**Zea mays Large ribosomal subunit protein P2A (RPP2A) [P46252]**

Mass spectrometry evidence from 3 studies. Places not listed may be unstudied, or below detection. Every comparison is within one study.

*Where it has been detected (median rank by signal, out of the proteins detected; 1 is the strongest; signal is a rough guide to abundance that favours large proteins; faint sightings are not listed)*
  leaf — #420 of 1500 (1 study)
  root — #780 of 1600 (2 studies, 420 to 1100)

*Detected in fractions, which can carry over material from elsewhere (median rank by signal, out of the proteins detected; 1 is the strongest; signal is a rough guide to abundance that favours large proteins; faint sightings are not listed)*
  root, soluble fraction — #67 of 1100 (1 study)

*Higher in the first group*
  leaves of popcorn maize seedlings of the osmotic-sensitive inbred line 1877-3 | PEG osmotic stress vs control in sensitive line | 1.6x (n=3)